# RL35A, 60S ribosomal protein L35a, Salmo salar

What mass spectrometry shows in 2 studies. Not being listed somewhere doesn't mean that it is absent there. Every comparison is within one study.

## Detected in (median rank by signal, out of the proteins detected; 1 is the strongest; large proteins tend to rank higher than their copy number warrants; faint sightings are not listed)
• pituitary gland; #550 of 9400 (1 study)
• telencephalon; #1600 of 9700 (1 study)
• skin mucus; #500 of 860 (1 study)
• optic tectum; #3700 of 9400 (1 study)
• cerebellum; #4600 of 9300 (1 study)
• medulla oblongata; #5200 of 9100 (1 study)